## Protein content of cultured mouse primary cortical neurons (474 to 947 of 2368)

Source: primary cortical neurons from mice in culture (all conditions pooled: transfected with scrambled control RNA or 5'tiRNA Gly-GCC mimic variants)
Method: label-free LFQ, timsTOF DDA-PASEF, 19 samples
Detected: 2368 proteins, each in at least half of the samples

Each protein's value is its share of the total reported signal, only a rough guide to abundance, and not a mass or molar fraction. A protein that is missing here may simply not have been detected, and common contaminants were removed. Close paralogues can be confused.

Hp1bp3 [Q3TEA8]: 0.04%; Dad1 [P61804]: 0.04%; Fdps [Q920E5]: 0.04%; Atp5f1e [P56382]: 0.04%; Myo5a [Q99104]: 0.04%; Snrpd2 [P62317]: 0.04%; Rpn1 [Q91YQ5]: 0.04%; Lasp1 [Q61792]: 0.04%; Crym [O54983]: 0.04%; Septin5 [Q9Z2Q6]: 0.04%; Gars1 [Q9CZD3]: 0.04%; Gnai1 [B2RSH2]: 0.04%; Ddah1 [Q9CWS0]: 0.04%.
Vapa [Q9WV55]: 0.039%; Pafah1b3 [Q61205]: 0.039%; Tufm [Q8BFR5]: 0.039%; Kif2a [P28740]: 0.039%; P4hb [P09103]: 0.039%; Dync1li1 [Q8R1Q8]: 0.039%; Ube2d3/Ube2d2 [P61079]: 0.039%; Cdh13 [Q9WTR5]: 0.039%; Psmb1 [O09061]: 0.039%; Sod2 [P09671]: 0.038%; Ube2m [P61082]: 0.038%; Rpl30 [P62889]: 0.038%; Ndrg3 [Q9QYF9]: 0.038%.
Eno2 [P17183]: 0.038%; Hnrnpul2 [Q00PI9]: 0.038%; Lin7c [O88952]: 0.038%; Eif4a3 [Q91VC3]: 0.037%; Cand1 [Q6ZQ38]: 0.037%; Spock1 [Q62288]: 0.037%; Otub1 [Q7TQI3]: 0.037%; Ckap5 [A2AGT5]: 0.037%; Ctbp1 [O88712]: 0.037%; Itpa [Q9D892]: 0.037%; Ndrg4 [Q8BTG7]: 0.037%; Cplx2 [P84086]: 0.037%; Ogdh [Q60597]: 0.037%.
Napb [P28663]: 0.036%; Npepps [Q11011]: 0.036%; Ptges3 [Q9R0Q7]: 0.036%; Snrpa [Q62189]: 0.036%; Tbcb [Q9D1E6]: 0.036%; Fh [P97807]: 0.036%; Mapre2 [Q8R001]: 0.036%; Septin3 [Q9Z1S5]: 0.036%; Amph [Q7TQF7]: 0.036%; Psmc6 [P62334]: 0.036%; Ncdn [Q9Z0E0]: 0.036%; Rac3 [P60764]: 0.036%; Cyfip2 [Q5SQX6]: 0.036%.
Ube2v1 [Q9CZY3]: 0.036%; Atp5if1 [O35143]: 0.036%; Macroh2a1 [Q9QZQ8]: 0.035%; Sgta [Q8BJU0]: 0.035%; Slc3a2 [P10852]: 0.035%; Ppp3cb [P48453]: 0.035%; Adh5 [P28474]: 0.035%; Sema7a [Q9QUR8]: 0.035%; Rplp1 [P47955]: 0.035%; Tpp2 [Q64514]: 0.035%; L1cam [P11627]: 0.035%; Pgm2l1 [Q8CAA7]: 0.035%; Psph [Q99LS3]: 0.035%.
Sucla2 [Q9Z2I9]: 0.035%; Dnm1l [Q8K1M6]: 0.035%; Slc7a5 [Q9Z127]: 0.034%; Prdx3 [P20108]: 0.034%; Nipsnap1 [O55125]: 0.034%; Snrpb2 [Q9CQI7]: 0.034%; Usp5 [P56399]: 0.034%; Ptbp2 [Q91Z31]: 0.034%; Pitpna [P53810]: 0.034%; Akt3 [Q9WUA6]: 0.034%; Vps26b [Q8C0E2]: 0.034%; Wdr1 [O88342]: 0.034%; Fyn [P39688]: 0.034%.
Gls [D3Z7P3]: 0.034%; Uqcrq [Q9CQ69]: 0.034%; Eif2s1 [Q6ZWX6]: 0.034%; Dync1i2 [O88487]: 0.034%; Cisd1 [Q91WS0]: 0.034%; Rab14 [Q91V41]: 0.034%; Septin11 [Q8C1B7]: 0.034%; Tbca [P48428]: 0.034%; Stx7 [O70439]: 0.034%; Fkbp4 [P30416]: 0.034%; Caprin1 [Q60865]: 0.033%; Mapre3 [Q6PER3]: 0.033%; Ctsd [P18242]: 0.033%.
Ola1 [Q9CZ30]: 0.033%; Dnaja2 [Q9QYJ0]: 0.033%; Lsamp [Q8BLK3]: 0.033%; Pgd [Q9DCD0]: 0.033%; Rab1b [Q9D1G1]: 0.033%; Ewsr1 [Q61545]: 0.033%; Gspt1 [Q8R050]: 0.033%; Pdia6 [Q922R8]: 0.033%; Atp6v1c1 [Q9Z1G3]: 0.032%; Tagln3 [Q9R1Q8]: 0.032%; Prrt2 [E9PUL5]: 0.032%; Cbr1 [P48758]: 0.032%; Klc1 [O88447]: 0.032%.
Rab18 [P35293]: 0.032%; Dld [O08749]: 0.032%; Sfxn1 [Q99JR1]: 0.032%; Rad23b [P54728]: 0.032%; Pdia4 [P08003]: 0.032%; Eef1a2 [P62631]: 0.032%; Mapk3 [Q63844]: 0.032%; Psmd2 [Q8VDM4]: 0.032%; Arl6ip5 [Q8R5J9]: 0.032%; Phyhipl [Q8BGT8]: 0.032%; Sdhb [Q9CQA3]: 0.032%; Psma2 [P49722]: 0.032%; Uba2 [Q9Z1F9]: 0.032%.
Dbnl [Q62418]: 0.032%; Ckmt1 [P30275]: 0.032%; Atp6v1g2 [Q9WTT4]: 0.031%; Dctn1 [O08788]: 0.031%; Skp1 [Q9WTX5]: 0.031%; Hnrnpdl [Q9Z130]: 0.031%; Slc25a11 [Q9CR62]: 0.031%; Tomm70 [Q9CZW5]: 0.031%; Coro1c [Q9WUM4]: 0.031%; Erp44 [Q9D1Q6]: 0.031%; Dlst [Q9D2G2]: 0.031%; Nrxn1 [Q9CS84]: 0.031%; Ykt6 [Q9CQW1]: 0.031%.
Rps29 [P62274]: 0.031%; Ranbp1 [P34022]: 0.031%; Bzw1 [Q9CQC6]: 0.031%; Epb41l1 [Q9Z2H5]: 0.031%; Col19a1 [Q0VF58]: 0.031%; Sec61b [Q9CQS8]: 0.031%; Esd [Q9R0P3]: 0.03%; Clasp2 [Q8BRT1]: 0.03%; Dctn2 [Q99KJ8]: 0.03%; Eif4h [Q9WUK2]: 0.03%; Psip1 [Q99JF8]: 0.03%; Naca [P70670]: 0.03%; Rpl21 [O09167]: 0.03%.
Dhcr7 [O88455]: 0.03%; Prkce [P16054]: 0.03%; Nsdhl [Q9R1J0]: 0.03%; Pld3 [O35405]: 0.03%; Nars1 [Q8BP47]: 0.03%; Alg2 [Q9DBE8]: 0.03%; Sars1 [P26638]: 0.03%; Lmnb1 [P14733]: 0.03%; Tsn [Q62348]: 0.029%; Cacybp [Q9CXW3]: 0.029%; Ttll12 [Q3UDE2]: 0.029%; Kras [P32883]: 0.029%; Ap3b2 [Q9JME5]: 0.029%.
Eloc [P83940]: 0.029%; Rpl37a [P61514]: 0.029%; Psmd13 [Q9WVJ2]: 0.029%; Gpc2 [Q8BKV1]: 0.029%; Hspa12a [Q8K0U4]: 0.029%; Ppp2r2a [Q6P1F6]: 0.029%; Ubqln2 [Q9QZM0]: 0.029%; Glrx3 [Q9CQM9]: 0.029%; Clasp1 [Q80TV8]: 0.029%; Atp6v1h [Q8BVE3]: 0.029%; Anp32a [O35381]: 0.029%; Gdpd1 [Q9CRY7]: 0.029%; Psmd11 [Q8BG32]: 0.029%.
Ilf2 [Q9CXY6]: 0.029%; Dars1 [Q922B2]: 0.029%; Gstm1 [P10649]: 0.028%; Bax [Q07813]: 0.028%; Gnas [P63094]: 0.028%; Khsrp [Q3U0V1]: 0.028%; Gda [Q9R111]: 0.028%; Ddost [O54734]: 0.028%; Ctsb [P10605]: 0.028%; Ddx17 [Q501J6]: 0.028%; Por [P37040]: 0.028%; Idi1 [P58044]: 0.028%; U2af1/U2af1l4 [Q9D883]: 0.028%.
Hmgb3 [O54879]: 0.028%; Camk2d [Q6PHZ2]: 0.028%; Gng3 [P63216]: 0.028%; App [P12023]: 0.028%; Tomm20 [Q9DCC8]: 0.028%; Ergic1 [Q9DC16]: 0.028%; Atxn10 [P28658]: 0.028%; Impa1 [O55023]: 0.028%; Psmd1 [Q3TXS7]: 0.028%; Cryzl1 [Q921W4]: 0.027%; Psmd7 [P26516]: 0.027%; Bsg [P18572]: 0.027%; Cndp2 [Q9D1A2]: 0.027%.
Rtcb [Q99LF4]: 0.027%; Psmb3 [Q9R1P1]: 0.027%; Glud1 [P26443]: 0.027%; Syngr1 [O55100]: 0.027%; Srm [Q64674]: 0.027%; Rab3c [P62823]: 0.027%; Uqcrb [Q9D855]: 0.027%; Txnl1 [Q8CDN6]: 0.027%; Sirpa [P97797]: 0.027%; Pgls [Q9CQ60]: 0.027%; Elavl3 [Q60900]: 0.027%; Gpd2 [Q64521]: 0.027%; Oat [P29758]: 0.027%.
Ndufb3 [Q9CQZ6]: 0.027%; Vps29 [Q9QZ88]: 0.027%; Psmc3 [O88685]: 0.026%; Nefl [P08551]: 0.026%; Gsto1 [O09131]: 0.026%; Top2b [Q64511]: 0.026%; Gmfb [Q9CQI3]: 0.026%; Snrpe [P62305]: 0.026%; Psmc5 [P62196]: 0.026%; Timm9 [Q9WV98]: 0.026%; Ndufs1 [Q91VD9]: 0.026%; Cd47 [Q61735]: 0.026%; Prep [Q9QUR6]: 0.026%.
Rps15 [P62843]: 0.026%; Srgap2 [Q91Z67]: 0.026%; Ddx1 [Q91VR5]: 0.026%; Abat [P61922]: 0.026%; Napg [Q9CWZ7]: 0.026%; Map1a [Q9QYR6]: 0.026%; Rpl32 [P62911]: 0.026%; Prmt1 [Q9JIF0]: 0.026%; Pgam5 [Q8BX10]: 0.026%; Nbea [Q9EPN1]: 0.026%; Scamp5 [Q9JKD3]: 0.026%; Ehd1 [Q9WVK4]: 0.026%; Mtch1 [Q791T5]: 0.026%.
Prkcb [P68404]: 0.025%; Immt [Q8CAQ8]: 0.025%; Celf2 [Q9Z0H4]: 0.025%; H1-0 [P10922]: 0.025%; Cyria [Q8BHZ0]: 0.025%; Rpn2 [Q9DBG6]: 0.025%; Lrpprc [Q6PB66]: 0.025%; Rps17 [P63276]: 0.025%; Farp1 [F8VPU2]: 0.025%; Nudt11/Nudt10 [P0C028]: 0.025%; Ddah2 [Q99LD8]: 0.025%; Suclg1 [Q9WUM5]: 0.025%; Rbx1 [P62878]: 0.025%.
Aldh5a1 [Q8BWF0]: 0.025%; Cmas [Q99KK2]: 0.025%; Rdh11 [Q9QYF1]: 0.025%; Erp29 [P57759]: 0.025%; Plxna4 [Q80UG2]: 0.025%; Pfkm [P47857]: 0.025%; Echs1 [Q8BH95]: 0.025%; Myef2 [Q8C854]: 0.025%; Prdx6 [O08709]: 0.025%; Ddx3x/D1Pas1 [Q62167]: 0.025%; Hsd17b12 [O70503]: 0.025%; Hdgfl3 [Q9JMG7]: 0.025%; Erlin2 [Q8BFZ9]: 0.024%.
Scamp1 [Q8K021]: 0.024%; H1-1 [P43275]: 0.024%; Ndufs2 [Q91WD5]: 0.024%; Hsdl1 [Q8BTX9]: 0.024%; Nckap1 [P28660]: 0.024%; Atp6v1d [P57746]: 0.024%; Purb [O35295]: 0.024%; Eif4a2 [P10630]: 0.024%; Psmc4 [P54775]: 0.024%; Rap2b [P61226]: 0.024%; Wdr47 [Q8CGF6]: 0.024%; Tmed9 [Q99KF1]: 0.023%; Rpl29 [P47915]: 0.023%.
Ckap4 [Q8BMK4]: 0.023%; Negr1 [Q80Z24]: 0.023%; Dnpep [Q9Z2W0]: 0.023%; Tomm22 [Q9CPQ3]: 0.023%; Ssb [P32067]: 0.023%; Eif3a [P23116]: 0.023%; Rab3b [Q9CZT8]: 0.023%; Shtn1 [Q8K2Q9]: 0.023%; Agap3 [Q8VHH5]: 0.023%; Ilf3 [Q9Z1X4]: 0.023%; Cttn [Q60598]: 0.023%; Uchl3 [Q9JKB1]: 0.023%; Hacd3 [Q8K2C9]: 0.023%.
Ap1b1 [O35643]: 0.023%; Nudc [O35685]: 0.023%; Psmd12 [Q9D8W5]: 0.023%; Sfxn3 [Q91V61]: 0.023%; Dctn3 [Q9Z0Y1]: 0.023%; Ubfd1 [Q78JW9]: 0.023%; Ndufa10 [Q99LC3]: 0.023%; Farsb [Q9WUA2]: 0.023%; Rpl38 [Q9JJI8]: 0.023%; Trim28 [Q62318]: 0.023%; Tmod2 [Q9JKK7]: 0.023%; Eef1d [P57776]: 0.023%; Atp6ap2 [Q9CYN9]: 0.023%.
Ppp1r7 [Q3UM45]: 0.023%; Sar1b [Q9CQC9]: 0.022%; Serbp1 [Q9CY58]: 0.022%; Napa [Q9DB05]: 0.022%; Mrpl12 [Q9DB15]: 0.022%; Snd1 [Q78PY7]: 0.022%; Ncs1 [Q8BNY6]: 0.022%; Snx3 [O70492]: 0.022%; Psmc2 [P46471]: 0.022%; Psat1 [Q99K85]: 0.022%; Rab35 [Q6PHN9]: 0.022%; Glul [P15105]: 0.022%; Hnrnpf [Q9Z2X1]: 0.022%.
Ctnnb1 [Q02248]: 0.022%; Strap [Q9Z1Z2]: 0.022%; Cyc1 [Q9D0M3]: 0.022%; Aldh2 [P47738]: 0.022%; Pak1 [O88643]: 0.022%; Ndufv1 [Q91YT0]: 0.022%; Tpt1 [P63028]: 0.022%; Prpf19 [Q99KP6]: 0.022%; Fkbp3 [Q62446]: 0.022%; Dhrs1 [Q99L04]: 0.022%; Lypla2 [Q9WTL7]: 0.022%; Stx12 [Q9ER00]: 0.022%; Cadm3 [Q99N28]: 0.022%.
Nsfl1c [Q9CZ44]: 0.022%; Vat1 [Q62465]: 0.021%; Gphn [Q8BUV3]: 0.021%; G3bp2 [P97379]: 0.021%; Eif3e [P60229]: 0.021%; Tmx4 [Q8C0L0]: 0.021%; Slc17a7 [Q3TXX4]: 0.021%; Stmn3 [O70166]: 0.021%; Dlg2 [Q91XM9]: 0.021%; Sec61a1 [P61620]: 0.021%; Abi1 [Q8CBW3]: 0.021%; Lancl2 [Q9JJK2]: 0.021%; Psmd8 [Q9CX56]: 0.021%.
Ephb2 [P54763]: 0.021%; Prune1 [Q8BIW1]: 0.021%; Praf2 [Q9JIG8]: 0.021%; Copb2 [O55029]: 0.021%; Psmd14 [O35593]: 0.021%; Rbm3 [O89086]: 0.021%; Ube2l3 [P68037]: 0.021%; Cat [P24270]: 0.021%; Pip4k2b [Q80XI4]: 0.021%; Psmd5 [Q8BJY1]: 0.021%; Ndrg1 [Q62433]: 0.021%; Ncan [P55066]: 0.021%; Pfdn2 [O70591]: 0.021%.
Bri3bp [Q8BXV2]: 0.021%; Dmxl2 [Q8BPN8]: 0.021%; Cul2 [Q9D4H8]: 0.021%; Hyou1 [Q9JKR6]: 0.021%; Tsc22d1/Tsc22d4/Tsc22d3 [P62500]: 0.021%; Ctnna2 [Q61301]: 0.021%; Oga [Q9EQQ9]: 0.021%; Cend1 [Q9JKC6]: 0.021%; Psmd6 [Q99JI4]: 0.021%; Dclk2 [Q6PGN3]: 0.02%; H1-2 [P15864]: 0.02%; Serinc1 [Q9QZI8]: 0.02%; Kif21b [Q9QXL1]: 0.02%.
Akap7 [O55074]: 0.02%; Ap1g1 [P22892]: 0.02%; Phpt1 [Q9DAK9]: 0.02%; Phf24 [Q80TL4]: 0.02%; Bcat1 [P24288]: 0.02%; Tm9sf3 [Q9ET30]: 0.02%; Ddx6 [P54823]: 0.02%; Ndufb10 [Q9DCS9]: 0.02%; Hars1 [Q61035]: 0.02%; Ube2k [P61087]: 0.02%; Pcmt1 [P23506]: 0.02%; Ak1 [Q9R0Y5]: 0.02%; Psd3 [Q2PFD7]: 0.02%.
Fubp1 [Q91WJ8]: 0.02%; Psmd3 [P14685]: 0.02%; Cadps [Q80TJ1]: 0.02%; Mob4 [Q6PEB6]: 0.02%; Vta1 [Q9CR26]: 0.02%; Cdk5 [P49615]: 0.02%; Qdpr [Q8BVI4]: 0.02%; Gnai3 [Q9DC51]: 0.02%; Septin6 [Q9R1T4]: 0.02%; Ndufa7 [Q9Z1P6]: 0.02%; Synj1 [Q8CHC4]: 0.02%; Jpt1 [P97825]: 0.02%; Eif3c [Q8R1B4]: 0.02%.
Mef2c/Mef2a [Q8CFN5]: 0.02%; Nudt3 [Q9JI46]: 0.02%; Alcam [Q61490]: 0.02%; Nrxn3 [Q6P9K9]: 0.02%; Erg28 [Q9ERY9]: 0.019%; Acaca [Q5SWU9]: 0.019%; Ubxn1 [Q922Y1]: 0.019%; Csnk2b [P67871]: 0.019%; Tra2b [P62996]: 0.019%; Sri [Q6P069]: 0.019%; Hpcal4 [Q8BGZ1]: 0.019%; Tnik [P83510]: 0.019%; Ruvbl2 [Q9WTM5]: 0.019%.
Dctn4 [Q8CBY8]: 0.019%; Atat1 [Q8K341]: 0.019%; Calb2 [Q08331]: 0.019%; Diras2 [Q5PR73]: 0.019%; Mark3 [Q03141]: 0.019%; Gsk3a [Q2NL51]: 0.019%; H2bu2/H2bc26/H2bc21 [Q9D2U9]: 0.019%; Ndufs3 [Q9DCT2]: 0.019%; Epha4 [Q03137]: 0.019%; Gna11 [P21278]: 0.019%; Mtch2 [Q791V5]: 0.019%; Denr [Q9CQJ6]: 0.019%; Atp6v1f [Q9D1K2]: 0.019%.
Clip2 [Q9Z0H8]: 0.019%; Asns [Q61024]: 0.019%; Nt5dc3 [Q3UHB1]: 0.019%; Rnmt [Q9D0L8]: 0.019%; Rab5b [P61021]: 0.019%; Pafah1b2 [Q61206]: 0.019%; Prkcsh [O08795]: 0.019%; Cdc37 [Q61081]: 0.019%; Kif21a [Q9QXL2]: 0.018%; Idh3g [P70404]: 0.018%; Usp9x [P70398]: 0.018%; Paics [Q9DCL9]: 0.018%; Plcb1 [Q9Z1B3]: 0.018%.
Tspan7 [Q62283]: 0.018%; Gng4 [P50153]: 0.018%; Pygb [Q8CI94]: 0.018%; Hdgf [P51859]: 0.018%; Eprs1 [Q8CGC7]: 0.018%; Mtdh [Q80WJ7]: 0.018%; Sec22b [O08547]: 0.018%; Macf1 [Q9QXZ0]: 0.018%; Armcx3 [Q8BHS6]: 0.018%; Acp1 [Q9D358]: 0.018%; Hgs [Q99LI8]: 0.018%; Ttyh3 [Q6P5F7]: 0.018%; Sarnp [Q9D1J3]: 0.018%.
Rbm14 [Q8C2Q3]: 0.018%; Appl1 [Q8K3H0]: 0.018%; Prmt5 [Q8CIG8]: 0.018%; Hprt1 [P00493]: 0.018%; Sec13 [Q9D1M0]: 0.018%; Farsa [Q8C0C7]: 0.018%; Tars1 [Q9D0R2]: 0.018%; Neo1 [P97798]: 0.018%; Rheb [Q921J2]: 0.018%; Wbp2 [P97765]: 0.018%; Vps52 [Q8C754]: 0.018%; Ndufa9 [Q9DC69]: 0.018%; Dnajb6 [O54946]: 0.018%.
Pcsk1n [Q9QXV0]: 0.018%; Eif1ax [Q8BMJ3]: 0.018%; Ndufa2 [Q9CQ75]: 0.018%; Grb2 [Q60631]: 0.018%; Fam177a1 [Q8BR63]: 0.018%; Acsl4 [Q9QUJ7]: 0.018%; Ube3a [O08759]: 0.018%; Cops4 [O88544]: 0.017%; Cpe [Q00493]: 0.017%; Numbl [O08919]: 0.017%; Get3 [O54984]: 0.017%; Dazap1 [Q9JII5]: 0.017%; Aprt [P08030]: 0.017%.
Nrxn2 [E9Q7X7]: 0.017%; Kit [P05532]: 0.017%; Ppp1r9b [Q6R891]: 0.017%; Cops5 [O35864]: 0.017%; Cacna2d1 [O08532]: 0.017%; Ppp2r5e [Q61151]: 0.017%.